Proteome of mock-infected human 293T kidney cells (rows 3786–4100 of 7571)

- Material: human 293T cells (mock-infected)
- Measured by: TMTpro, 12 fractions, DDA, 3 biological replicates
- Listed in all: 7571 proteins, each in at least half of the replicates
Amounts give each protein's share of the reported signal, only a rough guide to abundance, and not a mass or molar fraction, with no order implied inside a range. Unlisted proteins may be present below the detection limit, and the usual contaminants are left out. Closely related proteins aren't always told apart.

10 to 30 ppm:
- Alpha- and gamma-adaptin-binding protein p34 (AAGAB)
- ATP-binding cassette sub-family C member 2 (ABCC2)
- ATP-binding cassette sub-family C member 4 (ABCC4)
- Abl interactor 2 (ABI2)
- Acyl-coenzyme A thioesterase 8 (ACOT8)
- Lysosomal acid phosphatase (ACP2)
- Acetyl-coenzyme A synthetase, cytoplasmic (ACSS2)
- Disintegrin and metalloproteinase domain-containing protein 17 (ADAM17)
- Disintegrin and metalloproteinase domain-containing protein 9 (ADAM9)
- AF4/FMR2 family member 4 (AFF4)
- 1-acyl-sn-glycerol-3-phosphate acyltransferase epsilon (AGPAT5)
- Adenylate kinase isoenzyme 5 (AK5)
- RAC-beta serine/threonine-protein kinase (AKT2)
- Dol-P-Glc:Glc(2)Man(9)GlcNAc(2)-PP-Dol alpha-1,2-glucosyltransferase (ALG10)
- Dolichyl pyrophosphate Man9GlcNAc2 alpha-1,3-glucosyltransferase (ALG6)
- Dolichyl pyrophosphate Glc1Man9GlcNAc2 alpha-1,3-glucosyltransferase (ALG8)
- Anaphase-promoting complex subunit 4 (ANAPC4)
- Ankyrin repeat domain-containing protein 46 (ANKRD46)
- Serine/threonine-protein phosphatase 6 regulatory ankyrin repeat subunit C (ANKRD52)
- Methylthioribulose-1-phosphate dehydratase (APIP)
- Serine/threonine-protein kinase A-Raf (ARAF)
- Arf-GAP with Rho-GAP domain, ANK repeat and PH domain-containing protein 1 (ARAP1)
- ADP-ribosylation factor 5 (ARF5)
- Arginase-1 (ARG1)
- Rho guanine nucleotide exchange factor 1 (ARHGEF1)
- Rho guanine nucleotide exchange factor 12 (ARHGEF12)
- LisH domain-containing protein ARMC9 (ARMC9)
- Arylsulfatase L (ARSL)
- Isoaspartyl peptidase/L-asparaginase (ASRGL1)
- ATPase family AAA domain-containing protein 5 (ATAD5)
- V-type proton ATPase subunit G 1 (ATP6V1G1)
- Attractin (ATRN)
- Beta-2-microglobulin (B2M)
- Beta-1,4-galactosyltransferase 4 (B4GALT4)
- BAG family molecular chaperone regulator 4 (BAG4)
- BAG family molecular chaperone regulator 5 (BAG5)
- Breast cancer anti-estrogen resistance protein 1 (BCAR1)
- 2-oxoisovalerate dehydrogenase subunit beta, mitochondrial (BCKDHB)
- BET1 homolog (BET1)
- Baculoviral IAP repeat-containing protein 5 (BIRC5)
- Bromodomain-containing protein 3 (BRD3)
- Bromodomain-containing protein 8 (BRD8)
- Serine/threonine-protein kinase BRSK2 (BRSK2)
- Mitotic checkpoint serine/threonine-protein kinase BUB1 (BUB1)
- Uncharacterized protein C19orf47 (C19orf47)
- Uncharacterized protein C1orf198 (C1orf198)
- UPF0598 protein C8orf82 (C8orf82)
- Calcium/calmodulin-dependent protein kinase type II subunit gamma (CAMK2G)
- Cullin-associated NEDD8-dissociated protein 2 (CAND2)
- Caspase-8 (CASP8)
- E3 ubiquitin-protein ligase CBL (CBL)
- Coiled-coil domain-containing protein 134 (CCDC134)
- Serine/threonine-protein kinase MRCK beta (CDC42BPB)
- Cell division control protein 45 homolog (CDC45)
- Cell division control protein 6 homolog (CDC6)
- Cell division cycle-associated protein 2 (CDCA2)
- CDP-diacylglycerol--inositol 3-phosphatidyltransferase (CDIPT)
- Mitochondrial tRNA methylthiotransferase CDK5RAP1 (CDK5RAP1)
- Cyclin-dependent kinase 9 (CDK9)
- Chromodomain Y-like protein (CDYL)
- Chromatin remodeling regulator CECR2 (CECR2)
- Centromere-associated protein E (CENPE)
- Choline/ethanolaminephosphotransferase 1 (CEPT1)
- Ceramide synthase 6 (CERS6)
- Ceramide transfer protein (CERT1)
- Chromosome transmission fidelity protein 18 homolog (CHTF18)
- COX assembly mitochondrial protein homolog (CMC1)
- Ubiquinone biosynthesis O-methyltransferase, mitochondrial (COQ3)
- Coronin-7 (CORO7)
- Cytochrome c oxidase assembly protein COX11, mitochondrial (COX11)
- Cytochrome c oxidase assembly protein COX20, mitochondrial (COX20)
- Cytochrome c oxidase subunit 7A2, mitochondrial (COX7A2)
- Carnitine O-palmitoyltransferase 1, liver isoform (CPT1A)
- Protein disulfide isomerase CRELD2 (CRELD2)
- Rootletin (CROCC)
- RNA polymerase II subunit A C-terminal domain phosphatase (CTDP1)
- Cathepsin Z (CTSZ)
- Cytoplasmic tRNA 2-thiolation protein 2 (CTU2)
- DDB1- and CUL4-associated factor 8 (DCAF8)
- mRNA-decapping enzyme 1A (DCP1A)
- DCN1-like protein 4 (DCUN1D4)
- Decreased expression in renal and prostate cancer protein (DERPC)
- Diacylglycerol O-acyltransferase 1 (DGAT1)
- Deoxyguanosine kinase, mitochondrial (DGUOK)
- Disks large homolog 3 (DLG3)
- DnaJ homolog subfamily B member 14 (DNAJB14)
- 5-hydroxymethyl-dUMP N-hydrolase (DNPH1)
- Deoxynucleotidyltransferase terminal-interacting protein 1 (DNTTIP1)
- Deoxyhypusine hydroxylase (DOHH)
- tRNA-dihydrouridine(20) synthase [NAD(P)+]-like (DUS2)
- Evolutionarily conserved signaling intermediate in Toll pathway, mitochondrial (ECSIT)
- ER degradation-enhancing alpha-mannosidase-like protein 3 (EDEM3)
- Engulfment and cell motility protein 2 (ELMO2)
- ER membrane protein complex subunit 3 (EMC3)
- Endonuclease G, mitochondrial (ENDOG)
- Enolase-phosphatase E1 (ENOPH1)
- Histone acetyltransferase p300 (EP300)
- Epsin-2 (EPN2)
- DNA repair endonuclease XPF (ERCC4)
- Ethanolamine kinase 1 (ETNK1)
- Protein FAM177A1 (FAM177A1)
- Four and a half LIM domains protein 3 (FHL3)
- Tissue alpha-L-fucosidase (FUCA1)
- Plasma alpha-L-fucosidase (FUCA2)
- Glutamine amidotransferase-like class 1 domain-containing protein 1 (GATD1)
- Glutathione hydrolase 1 proenzyme (GGT1)
- D-glucuronyl C5-epimerase (GLCE)
- Golgin subfamily A member 7 (GOLGA7)
- Golgi phosphoprotein 3 (GOLPH3)
- G-protein coupled receptor-associated sorting protein 2 (GPRASP2)
- Glutathione peroxidase 1 (GPX1)
- Glycogen synthase kinase-3 beta (GSK3B)
- General transcription factor IIH subunit 4 (GTF2H4)
- GTP-binding protein 8 (GTPBP8)
- Guanylate kinase (GUK1)
- Probable E3 ubiquitin-protein ligase HERC4 (HERC4)
- HLA class I histocompatibility antigen, B alpha chain (HLA-B)
- High mobility group protein HMGI-C (HMGA2)
- High mobility group nucleosome-binding domain-containing protein 3 (HMGN3)
- Protein Hook homolog 1 (HOOK1)
- Huntingtin-interacting protein K (HYPK)
- Little elongation complex subunit 1 (ICE1)
- Immunoglobulin-binding protein 1 (IGBP1)
- Inositol monophosphatase 1 (IMPA1)
- Integrator complex subunit 14 (INTS14)
- E3 ubiquitin-protein ligase Itchy homolog (ITCH)
- Integral membrane protein 2B (ITM2B)
- Intersectin-1 (ITSN1)
- Histone acetyltransferase KAT2A (KAT2A)
- Histone acetyltransferase KAT8 (KAT8)
- Lysine-specific histone demethylase 2 (KDM1B)
- Uncharacterized protein KIAA1671 (KIAA1671)
- Kinesin-like protein KIF1B (KIF1B)
- Kinesin-like protein KIF3A (KIF3A)
- Kinesin-like protein KIF7 (KIF7)
- Lethal(3)malignant brain tumor-like protein 2 (L3MBTL2)
- Ragulator complex protein LAMTOR5 (LAMTOR5)
- Glutathione S-transferase LANCL1 (LANCL1)
- LIM domain-containing protein 2 (LIMD2)
- Protein lin-7 homolog A (LIN7A)
- Leucine-rich repeat-containing protein 1 (LRRC1)
- Leucine-rich repeat-containing protein 57 (LRRC57)
- Volume-regulated anion channel subunit LRRC8A (LRRC8A)
- Lysophospholipase-like protein 1 (LYPLAL1)
- LYR motif-containing protein 2 (LYRM2)
- MAP7 domain-containing protein 1 (MAP7D1)
- MAP7 domain-containing protein 3 (MAP7D3)
- MAP/microtubule affinity-regulating kinase 3 (MARK3)
- Acyl-coenzyme A thioesterase MBLAC2 (MBLAC2)
- Muscleblind-like protein 1 (MBNL1)
- Mitochondrial calcium uniporter regulator 1 (MCUR1)
- Chromatin modification-related protein MEAF6 (MEAF6)
- Enoyl-[acyl-carrier-protein] reductase, mitochondrial (MECR)
- Mediator of RNA polymerase II transcription subunit 17 (MED17)
- Tyrosine-protein kinase Mer (MERTK)
- Microsomal glutathione S-transferase 2 (MGST2)
- [F-actin]-monooxygenase MICAL3 (MICAL3)
- MICAL-like protein 1 (MICALL1)
- E3 ubiquitin-protein ligase Midline-1 (MID1)
- Migration and invasion enhancer 1 (MIEN1)
- MIF4G domain-containing protein (MIF4GD)
- Muskelin (MKLN1)
- Large ribosomal subunit protein mL42 (MRPL42)
- Large ribosomal subunit protein mL51 (MRPL51)
- Large ribosomal subunit protein mL66 (MRPS18A)
- Mitochondrial ribosome-associated GTPase 1 (MTG1)
- Phosphatidylinositol-3-phosphate phosphatase MTMR1 (MTMR1)
- Myotubularin-related protein 9 (MTMR9)
- Mitochondrial ubiquitin ligase activator of NFKB 1 (MUL1)
- N-alpha-acetyltransferase 20 (NAA20)
- Nucleus accumbens-associated protein 1 (NACC1)
- Nuclear distribution protein nudE homolog 1 (NDE1)
- Serine/threonine-protein kinase Nek1 (NEK1)
- Nuclear factor related to kappa-B-binding protein (NFRKB)
- Neurogenic locus notch homolog protein 2 (NOTCH2)
- Ribosyldihydronicotinamide dehydrogenase [quinone] (NQO2)
- Kinetochore-associated protein NSL1 homolog (NSL1)
- 5-cytosine rRNA methyltransferase NSUN4 (NSUN4)
- 7-methylguanosine phosphate-specific 5'-nucleotidase (NT5C3B)
- Tudor-interacting repair regulator protein (NUDT16L1)
- Occludin (OCLN)
- Protein Mis18-beta (OIP5)
- Optic atrophy 3 protein (OPA3)
- Optineurin (OPTN)
- Oxysterol-binding protein-related protein 3 (OSBPL3)
- Propionyl-CoA carboxylase beta chain, mitochondrial (PCCB)
- Programmed cell death protein 2 (PDCD2)
- PDZ and LIM domain protein 3 (PDLIM3)
- Peroxisomal membrane protein 11B (PEX11B)
- Peroxisomal biogenesis factor 19 (PEX19)
- Peroxisomal biogenesis factor 3 (PEX3)
- Phosphorylated adapter RNA export protein (PHAX)
- Lysine-specific demethylase PHF2 (PHF2)
- E3 SUMO-protein ligase PIAS4 (PIAS4)
- Type 1 phosphatidylinositol 4,5-bisphosphate 4-phosphatase (PIP4P1)
- Plakophilin-4 (PKP4)
- Bifunctional polynucleotide phosphatase/kinase (PNKP)
- DNA polymerase subunit gamma-2 (POLG2)
- DNA-directed RNA polymerases I, II, and III subunit RPABC2 (POLR2F)
- Protein phosphatase inhibitor 2 (PPP1R2)
- Lysosomal Pro-X carboxypeptidase (PRCP)
- PRKR-interacting protein 1 (PRKRIP1)
- Vitamin K-dependent protein S (PROS1)
- Pre-mRNA-splicing factor 38B (PRPF38B)
- Proteasome assembly chaperone 3 (PSMG3)
- Phosphatidylglycerophosphatase and protein-tyrosine phosphatase 1 (PTPMT1)
- Tyrosine-protein phosphatase non-receptor type 13 (PTPN13)
- Tyrosine-protein phosphatase non-receptor type 9 (PTPN9)
- Receptor-type tyrosine-protein phosphatase kappa (PTPRK)
- tRNA pseudouridine synthase Pus10 (PUS10)
- Pseudouridylate synthase PUS7L (PUS7L)
- PWWP domain-containing protein 2A (PWWP2A)
- Queuine tRNA-ribosyltransferase catalytic subunit 1 (QTRT1)
- Ras-related protein Rab-12 (RAB12)
- Ras-related protein Rab-3D (RAB3D)
- Ras-related protein Rab-9A (RAB9A)
- Prenylated Rab acceptor protein 1 (RABAC1)
- RAF proto-oncogene serine/threonine-protein kinase (RAF1)
- Probable arginine--tRNA ligase, mitochondrial (RARS2)
- ATP-dependent DNA helicase Q5 (RECQL5)
- DNA-binding protein REPIN1 (REPIN1)
- Reticulophagy regulator 3 (RETREG3)
- Regulator of G-protein signaling 10 (RGS10)
- Rapamycin-insensitive companion of mTOR (RICTOR)
- E3 ubiquitin-protein ligase RING1 (RING1)
- E3 ubiquitin-protein ligase RNF113A (RNF113A)
- E3 ubiquitin-protein ligase RNF169 (RNF169)
- mRNA-capping enzyme (RNGTT)
- Putative RNA polymerase II subunit B1 CTD phosphatase RPAP2 (RPAP2)
- Ribonuclease P protein subunit p25 (RPP25)
- Mitochondrial mRNA pseudouridine synthase RPUSD3 (RPUSD3)
- Arginine/serine-rich coiled-coil protein 2 (RSRC2)
- RUS family member 1 (RUSF1)
- RWD domain-containing protein 4 (RWDD4)
- Sal-like protein 2 (SALL2)
- Sterile alpha motif domain-containing protein 1 (SAMD1)
- Protein strawberry notch homolog 1 (SBNO1)
- Succinate dehydrogenase [ubiquinone] cytochrome b small subunit, mitochondrial (SDHD)
- Protein transport protein Sec24B (SEC24B)
- Protein transport protein Sec24D (SEC24D)
- Scm-like with four MBT domains protein 1 (SFMBT1)
- Sideroflexin-2 (SFXN2)
- Endophilin-B1 (SH3GLB1)
- SH3 and PX domain-containing protein 2B (SH3PXD2B)
- SHC SH2 domain-binding protein 1 (SHCBP1)
- Sedoheptulokinase (SHPK)
- S-phase kinase-associated protein 2 (SKP2)
- Histone RNA hairpin-binding protein (SLBP)
- Solute carrier family 12 member 7 (SLC12A7)
- Monocarboxylate transporter 4 (SLC16A3)
- Peroxisomal membrane protein PMP34 (SLC25A17)
- Solute carrier family 25 member 32 (SLC25A32)
- Solute carrier family 2, facilitated glucose transporter member 3 (SLC2A3)
- Proton-coupled zinc antiporter SLC30A1 (SLC30A1)
- Proton-coupled zinc antiporter SLC30A9, mitochondrial (SLC30A9)
- High affinity copper uptake protein 1 (SLC31A1)
- Slit homolog 2 protein (SLIT2)
- Ribosome biogenesis protein SLX9 homolog (SLX9)
- Beta-2-syntrophin (SNTB2)
- Vinexin (SORBS3)
- Sortilin (SORT1)
- Transcription factor Sp1 (SP1)
- Spindlin-1 (SPIN1)
- Signal transducer and activator of transcription 5B (STAT5B)
- Serine/threonine-protein kinase 26 (STK26)
- Syntaxin-8 (STX8)
- Surfeit locus protein 1 (SURF1)
- Surfeit locus protein 2 (SURF2)
- Surfeit locus protein 4 (SURF4)
- Sushi domain-containing protein 5 (SUSD5)
- Histone-lysine N-methyltransferase SUV39H2 (SUV39H2)
- Synaptogyrin-2 (SYNGR2)
- Transcriptional adapter 3 (TADA3)
- Transcription initiation factor TFIID subunit 6 (TAF6)
- TAF6-like RNA polymerase II p300/CBP-associated factor-associated factor 65 kDa subunit 6L (TAF6L)
- Antigen peptide transporter 2 (TAP2)
- TBC1 domain family member 5 (TBC1D5)
- Serine/threonine-protein kinase TBK1 (TBK1)
- Transcription elongation factor, mitochondrial (TEFM)
- Terminal nucleotidyltransferase 4B (TENT4B)
- TGF-beta receptor type-1 (TGFBR1)
- Transmembrane protein 160 (TMEM160)
- Transmembrane protein 245 (TMEM245)
- Membralin (TMEM259)
- Transmembrane protein 263 (TMEM263)
- Transmembrane protein 41A (TMEM41A)
- Transmembrane protein 65 (TMEM65)
- Trinucleotide repeat-containing gene 6B protein (TNRC6B)
- Quinone oxidoreductase PIG3 (TP53I3)
- Trafficking protein particle complex subunit 2-like protein (TRAPPC2L)
- E3 ubiquitin-protein ligase TRIM71 (TRIM71)
- Activating signal cointegrator 1 (TRIP4)
- tRNA methyltransferase 10 homolog A (TRMT10A)
- Pseudouridylate synthase TRUB1 (TRUB1)
- Pre-rRNA-processing protein TSR2 homolog (TSR2)
- Uveal autoantigen with coiled-coil domains and ankyrin repeats (UACA)
- Ubiquitin-associated domain-containing protein 2 (UBAC2)
- Ubiquilin-1 (UBQLN1)
- E3 ubiquitin-protein ligase UBR2 (UBR2)
- UBX domain-containing protein 8 (UBXN8)
- Ubiquitin carboxyl-terminal hydrolase 13 (USP13)
- Ubiquitin carboxyl-terminal hydrolase 34 (USP34)
- Vacuolar protein sorting-associated protein 16 homolog (VPS16)
- Vacuolar protein sorting-associated protein 33B (VPS33B)
- Vacuolar protein sorting-associated protein 72 homolog (VPS72)
- WD repeat-containing protein 41 (WDR41)
- WD repeat-containing protein 76 (WDR76)
- ATPase WRNIP1 (WRNIP1)
- Xyloside xylosyltransferase 1 (XXYLT1)
- Zinc finger CCHC domain-containing protein 3 (ZCCHC3)
- Palmitoyltransferase ZDHHC5 (ZDHHC5)
- AN1-type zinc finger protein 6 (ZFAND6)
- Zinc finger protein 22 (ZNF22)
- Zinc finger protein 516 (ZNF516)
- Zinc finger protein 609 (ZNF609)